proline--tRNA ligase (VIT_07s0005g02620) in Vitis vinifera [D7U2U2]

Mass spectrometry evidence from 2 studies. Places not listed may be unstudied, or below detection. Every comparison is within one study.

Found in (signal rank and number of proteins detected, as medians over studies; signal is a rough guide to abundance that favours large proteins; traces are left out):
- young leaf (Vitis vinifera with Grapevine red blotch virus)  no. 1100 of 2400 (1 study)
- young leaf  no. 1100 of 2400 (1 study)
- berry mesocarp  no. 950 of 1400 (1 study)
- leaf petiole (Vitis vinifera with Grapevine red blotch virus)  no. 1600 of 4000 (1 study)
- leaf petiole  no. 2200 of 3900 (1 study)
- leaf  no. 2000 of 2900 (1 study)
- leaf (Vitis vinifera with Grapevine red blotch virus)  no. 2000 of 3000 (1 study)